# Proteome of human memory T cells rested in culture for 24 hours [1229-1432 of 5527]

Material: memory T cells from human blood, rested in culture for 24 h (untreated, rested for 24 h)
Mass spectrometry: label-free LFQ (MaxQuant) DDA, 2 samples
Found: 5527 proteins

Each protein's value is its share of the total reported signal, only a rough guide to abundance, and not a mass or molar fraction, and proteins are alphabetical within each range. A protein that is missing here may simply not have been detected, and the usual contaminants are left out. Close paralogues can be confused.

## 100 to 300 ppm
Gene,Protein
ABR,Active breakpoint cluster region-related protein
ANKFY1,Rabankyrin-5
AP1G1,AP-1 complex subunit gamma-1
ATP5MG,"ATP synthase F(0) complex subunit g, mitochondrial"
BLVRA,Biliverdin reductase A
BRD4,Bromodomain-containing protein 4
CAMK2G,Calcium/calmodulin-dependent protein kinase type II subunit gamma
CD4,T-cell surface glycoprotein CD4
CDKN2AIP,CDKN2A-interacting protein
CGGBP1,CGG triplet repeat-binding protein 1
COMT,Catechol O-methyltransferase
CYC1,"Cytochrome c1, heme protein, mitochondrial"
DDX24,ATP-dependent RNA helicase DDX24
EEA1,Early endosome antigen 1
EIF4G2,Eukaryotic translation initiation factor 4 gamma 2
ELOB,Elongin-B
ERAP2,Endoplasmic reticulum aminopeptidase 2
ETF1,Eukaryotic peptide chain release factor subunit 1
FAM120A,Constitutive coactivator of PPAR-gamma-like protein 1
G3BP1,Ras GTPase-activating protein-binding protein 1
GC,Vitamin D-binding protein
GCDH,"Glutaryl-CoA dehydrogenase, mitochondrial"
H2AC21,Histone H2A type 2-B
HMOX2,Heme oxygenase 2
IDH3B,"Isocitrate dehydrogenase [NAD] subunit beta, mitochondrial"
METAP2,Methionine aminopeptidase 2
MOB1A/MOB1B,MOB kinase activator 1A
MOGS,Mannosyl-oligosaccharide glucosidase
NDUFA13,NADH dehydrogenase [ubiquinone] 1 alpha subcomplex subunit 13
NDUFAB1,"Acyl carrier protein, mitochondrial"
NUDC,Nuclear migration protein nudC
NUP160,Nuclear pore complex protein Nup160
PDCD6,Programmed cell death protein 6
PDE12,"2',5'-phosphodiesterase 12"
PITPNA,Phosphatidylinositol transfer protein alpha isoform
PKN1,Serine/threonine-protein kinase N1
PPP1R2/PPP1R2B,Protein phosphatase inhibitor 2
RNPS1,RNA-binding protein with serine-rich domain 1
SART1,U4/U6.U5 tri-snRNP-associated protein 1
SBDS,Ribosome maturation protein SBDS
SIN3A,Paired amphipathic helix protein Sin3a
SKIC8,Superkiller complex protein 8
SRSF5,Serine/arginine-rich splicing factor 5
SUGT1,Protein SGT1 homolog
TXNDC17,Thioredoxin domain-containing protein 17
UBQLN4,Ubiquilin-4
USP47,Ubiquitin carboxyl-terminal hydrolase 47

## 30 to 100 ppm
Symbol,Description
ABI1,Abl interactor 1
ACOT9,"Acyl-coenzyme A thioesterase 9, mitochondrial"
ADA,Adenosine deaminase
ADSS2,Adenylosuccinate synthetase isozyme 2
AGO2,Protein argonaute-2
AHCYL1,S-adenosylhomocysteine hydrolase-like protein 1
AIMP1,Aminoacyl tRNA synthase complex-interacting multifunctional protein 1
ALAD,Delta-aminolevulinic acid dehydratase
ALDH18A1,Delta-1-pyrroline-5-carboxylate synthase
AP2A2,AP-2 complex subunit alpha-2
AP2M1,AP-2 complex subunit mu
AP3B1,AP-3 complex subunit beta-1
ARHGEF7,Rho guanine nucleotide exchange factor 7
ARRB2,Beta-arrestin-2
ATL3,Atlastin-3
ATOX1,Copper transport protein ATOX1
ATP1B3,Sodium/potassium-transporting ATPase subunit beta-3
ATP2B4,Plasma membrane calcium-transporting ATPase 4
ATP5F1D,"ATP synthase F(1) complex subunit delta, mitochondrial"
BAZ1B,Tyrosine-protein kinase BAZ1B
BCAP31,B-cell receptor-associated protein 31
CAMK2D,Calcium/calmodulin-dependent protein kinase type II subunit delta
CBFB,Core-binding factor subunit beta
CD48,CD48 antigen
CD99,CD99 antigen
CDK11B,Cyclin-dependent kinase 11B
CDK5RAP3,CDK5 regulatory subunit-associated protein 3
CHCHD2/CHCHD2P9,Coiled-coil-helix-coiled-coil-helix domain-containing protein 2
CHERP,Calcium homeostasis endoplasmic reticulum protein
CIRBP,Cold-inducible RNA-binding protein
CLINT1,Clathrin interactor 1
CNBP,CCHC-type zinc finger nucleic acid binding protein
CNPY2,Protein canopy homolog 2
COPS3,COP9 signalosome complex subunit 3
COPS6,COP9 signalosome complex subunit 6
CPOX,"Oxygen-dependent coproporphyrinogen-III oxidase, mitochondrial"
CPSF2,Cleavage and polyadenylation specificity factor subunit 2
CSDE1,Cold shock domain-containing protein E1
CSNK2A2,Casein kinase II subunit alpha'
CSNK2B,Casein kinase II subunit beta
DARS2,"Aspartate--tRNA ligase, mitochondrial"
DDX56,Probable ATP-dependent RNA helicase DDX56
DNM1L,Dynamin-1-like protein
DYNC1I2,Cytoplasmic dynein 1 intermediate chain 2
EEFSEC,Selenocysteine-specific elongation factor
EIF1AY,"Eukaryotic translation initiation factor 1A, Y-chromosomal"
EIF2S2,Eukaryotic translation initiation factor 2 subunit 2
EIF3J,Eukaryotic translation initiation factor 3 subunit J
EIF4E,Eukaryotic translation initiation factor 4E
EIF6,Eukaryotic translation initiation factor 6
ELF1,ETS-related transcription factor Elf-1
ELOC,Elongin-C
ENSA,Alpha-endosulfine
FABP5,Fatty acid-binding protein 5
FEN1,Flap endonuclease 1
FIP1L1,Pre-mRNA 3'-end-processing factor FIP1
GAK,Cyclin-G-associated kinase
GALT,Galactose-1-phosphate uridylyltransferase
GFPT1,Glutamine--fructose-6-phosphate aminotransferase [isomerizing] 1
GLIPR2,Golgi-associated plant pathogenesis-related protein 1
GMPPB,Mannose-1-phosphate guanylyltransferase catalytic subunit beta
GMPR2,GMP reductase 2
GNAI3,Guanine nucleotide-binding protein G(i) subunit alpha-3
GNG2,Guanine nucleotide-binding protein G(I)/G(S)/G(O) subunit gamma-2
GPS1,COP9 signalosome complex subunit 1
GRK6,G protein-coupled receptor kinase 6
GUK1,Guanylate kinase
GYG1,Glycogenin-1
H1-0,Histone H1.0
HAGH,"Hydroxyacylglutathione hydrolase, mitochondrial"
HDGFL2,Hepatoma-derived growth factor-related protein 2
HDHD3,Haloacid dehalogenase-like hydrolase domain-containing protein 3
HEBP2,Heme-binding protein 2
HIBCH,"3-hydroxyisobutyryl-CoA hydrolase, mitochondrial"
HMGN4,High mobility group nucleosome-binding domain-containing protein 4
HP,Haptoglobin
ICAM3,Intercellular adhesion molecule 3
IGHA1,Immunoglobulin heavy constant alpha 1
IKBKB,Inhibitor of nuclear factor kappa-B kinase subunit beta
IKZF1,DNA-binding protein Ikaros
IRAK4,Interleukin-1 receptor-associated kinase 4
ITPA,Inosine triphosphate pyrophosphatase
KPNA6,Importin subunit alpha-7
LIMS1,LIM and senescent cell antigen-like-containing domain protein 1
LRCH4,Leucine-rich repeat and calponin homology domain-containing protein 4
LSM4,U6 snRNA-associated Sm-like protein LSm4
LSM6,U6 snRNA-associated Sm-like protein LSm6
MAPK14,Mitogen-activated protein kinase 14
MAT2A,S-adenosylmethionine synthase isoform type-2
MCCC1,"Methylcrotonoyl-CoA carboxylase subunit alpha, mitochondrial"
MCTS1,Malignant T-cell-amplified sequence 1
MED27,Mediator of RNA polymerase II transcription subunit 27
MRE11,Double-strand break repair protein MRE11
MTDH,Protein LYRIC
NANS,N-acetylneuraminate-9-phosphate synthase
NAPRT,Nicotinate phosphoribosyltransferase
NAT10,RNA cytidine acetyltransferase
NDUFA7,NADH dehydrogenase [ubiquinone] 1 alpha subcomplex subunit 7
NDUFB10,NADH dehydrogenase [ubiquinone] 1 beta subcomplex subunit 10
NIF3L1,NIF3-like protein 1
NOLC1,Nucleolar and coiled-body phosphoprotein 1
NPLOC4,Nuclear protein localization protein 4 homolog
NUP153,Nuclear pore complex protein Nup153
OSBPL8,Oxysterol-binding protein-related protein 8
PCK2,"Phosphoenolpyruvate carboxykinase [GTP], mitochondrial"
PCNA,Proliferating cell nuclear antigen
PDLIM2,PDZ and LIM domain protein 2
PELP1,"Proline-, glutamic acid- and leucine-rich protein 1"
PFAS,Phosphoribosylformylglycinamidine synthase
PHF5A,PHD finger-like domain-containing protein 5A
PIN1,Peptidyl-prolyl cis-trans isomerase NIMA-interacting 1
PLCB2,"1-phosphatidylinositol 4,5-bisphosphate phosphodiesterase beta-2"
PNPT1,"Polyribonucleotide nucleotidyltransferase 1, mitochondrial"
PPIL3,Peptidyl-prolyl cis-trans isomerase-like 3
PPM1G,Protein phosphatase 1G
PPP1R8,Nuclear inhibitor of protein phosphatase 1
PPWD1,Peptidylprolyl isomerase domain and WD repeat-containing protein 1
PRKCQ,Protein kinase C theta type
PRP4K,Serine/threonine-protein kinase PRP4 homolog
PRPF40A,Pre-mRNA-processing factor 40 homolog A
PRRC1,Protein PRRC1
PSMD10,26S proteasome non-ATPase regulatory subunit 10
PTER,N-acetyltaurine hydrolase
PTPN11,Tyrosine-protein phosphatase non-receptor type 11
QARS1,Glutamine--tRNA ligase
RAC1/RAC3,Ras-related C3 botulinum toxin substrate 1
RAP1GDS1,Rap1 GTPase-GDP dissociation stimulator 1
RPS29,Small ribosomal subunit protein uS14
SCP2,Sterol carrier protein 2
SEH1L,Nucleoporin SEH1
SELENOH,Selenoprotein H
SLC25A12,"Electrogenic aspartate/glutamate antiporter SLC25A12, mitochondrial"
SLTM,SAFB-like transcription modulator
SNRPGP15/SNRPG,Putative small nuclear ribonucleoprotein G-like protein 15
SRP54,Signal recognition particle subunit SRP54
SRRM1,Serine/arginine repetitive matrix protein 1
SRSF9,Serine/arginine-rich splicing factor 9
STAT6,Signal transducer and activator of transcription 6
STOML2,"Stomatin-like protein 2, mitochondrial"
SYMPK,Symplekin
THEMIS,Protein THEMIS
THOC2,THO complex subunit 2
TNPO3,Transportin-3
TOMM70,Mitochondrial import receptor subunit TOM70
TRIM21,E3 ubiquitin-protein ligase TRIM21
TRRAP,Transformation/transcription domain associated protein
TXNDC12,Thioredoxin domain-containing protein 12
UBXN1,UBX domain-containing protein 1
UCHL5,Ubiquitin carboxyl-terminal hydrolase isozyme L5
UFC1,Ubiquitin-fold modifier-conjugating enzyme 1
UQCRB,Cytochrome b-c1 complex subunit 7
USP15,Ubiquitin carboxyl-terminal hydrolase 15
USP39,Ubiquitin carboxyl-terminal hydrolase 39
VPS26A,Vacuolar protein sorting-associated protein 26A
VPS4A,Vacuolar protein sorting-associated protein 4A
WDR44,WD repeat-containing protein 44
WDR5,WD repeat-containing protein 5